**MLST8 (Target of rapamycin complex subunit LST8) in Sus scrofa**

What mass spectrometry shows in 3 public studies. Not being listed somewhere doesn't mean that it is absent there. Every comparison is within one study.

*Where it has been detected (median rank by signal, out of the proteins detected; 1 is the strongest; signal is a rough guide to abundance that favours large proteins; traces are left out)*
- endometrium; rank 3100 of 5100 (1 study)
- pancreas; rank 3600 of 6000 (1 study)
- pancreatic ductal organoids; rank 5500 of 8300 (1 study)